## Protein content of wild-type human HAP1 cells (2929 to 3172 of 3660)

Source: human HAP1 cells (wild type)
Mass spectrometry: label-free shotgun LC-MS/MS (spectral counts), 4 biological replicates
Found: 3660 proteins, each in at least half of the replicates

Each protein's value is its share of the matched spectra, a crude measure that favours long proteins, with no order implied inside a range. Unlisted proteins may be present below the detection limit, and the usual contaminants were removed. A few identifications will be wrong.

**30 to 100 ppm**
ABCB8
ACTR10
ADD3
AFF4
AGPAT5
AIDA
ALDH4A1
ALG12
ALKBH5
ANO10
ANXA4
AP3D1
APTX
ARHGAP45
ARIH2
ARMC5
ARMCX3
ARPC1B
ASAH1
ASPM
ATM
ATP2C1
AURKA
BCORL1
BLVRB
BST2
CAB39L/CAB39
CACTIN
CAMLG
CASP3
CCDC180
CCDC6
CD2AP
CDCA7
CDK13
CDKAL1
CDR2
CDS2
CELF2
CENPH
CEP72
CFL2
CHCHD6
CHML
CISD1
CISD2
CLGN
CMC1
COIL
COL6A1
COX15
CPNE1
CROCC
CRTAP
CTSL/CTSK/CTSL3P
CWF19L1
CYSTM1
DAAM2/DAAM1
DBNL
DBR1
DHX57
DLG4/DLG1
DLGAP5
DLX1/DLX5/DLX6/…
DNAJB6/DNAJB2/DNAJB8
DNPEP
DOCK9
DOLK
DPYSL3
DR1
DYNLT3
ECD
ECT2
EEFSEC
EIF2B2
EIF4E2
EIF4G3
ELMOD2
ELOVL1
ENSA
ERCC1
ESRRB/ESRRA
ETFDH
ETNK1
EXOC1
FAM136A
FAM234A
FASTKD2
FOXK2
FRG1
GGCT
GNAQ
GNG10
GNL3L
GSK3A
GTF2E1
GTF2E2
HEXIM1
HIC2
HIGD2A
HSDL1
HSPA12A
INTS13
INTS9
ISYNA1
ITGB5
ITM2B
ITPR2
ITPR3
KBTBD6/KBTBD7
KCMF1
KGD4
KIF14
KMT2C
LAMA5
LANCL1
LEMD2
LIMS1/LIMS2
LMO7
LSM14A
LSM5
LYPLA2
MAGT1
MARCHF5
MBNL2/MBNL1/MBNL3
MDK
MED1
MED15
MED17
MED18
METTL15/METTL15P1
MLLT1
MPP1
MRPL55
MRPS12
MSMO1
MT-CO3
MT-ND4
NADK
NDUFA6
NDUFB4
NDUFB8
NDUFC2-KCTD14/NDUFC2
NFKB2
NIPSNAP3A
NLE1
NME4
NOA1
NOL8
NRF1
NSD3
NSUN5P1/NSUN5P2/NSUN5
NT5DC3
NTPCR
NUCB2
OSBPL11
OSGEP
OTX2
PDCD2
PEX3
PFDN1
PIAS2
PIK3AP1
PIK3R4
PLBD2
PML
PODXL2
POLR2G
POLR2L
POP7
PPFIA3/PPFIA2/PPFIA4/…
PPIL1
PPWD1
PRIM1
PRRC2A
PSEN1/PSEN2
PSME4
PSMG2
PTER
PTP4A2
PTPMT1
PTPN23
PVR
QPCTL
RAB3D
RAB5A
RABGGTB
RAD51
RALGAPB
RANBP6
REEP5
RESF1
ROBO1
RP2
RPUSD2
RRP8
RTTN
SAC3D1
SCRN1
SEC61G
SELENOS
SELENOT
SFN
SLC25A20
SLX9
SORBS3
SP1
SPC24
SPC25
SPOUT1
STRN
STX17
SUN2
SUPT20H
SYF2
TAF2
TAPBP
TCEAL4
TERF1
THEM4
TIMM17A
TKFC
TMEM109
TMEM135
TMEM14C
TMEM9
TOM1
TPBG
TRABD
TRIP4
TTK
TUBGCP3
UAP1
UBAP2
UQCRQ
USF1
VAMP3
WASHC2A/WASHC2C
WDFY1
YEATS4
YTHDF1
ZFAND6
ZNF428
ZNF622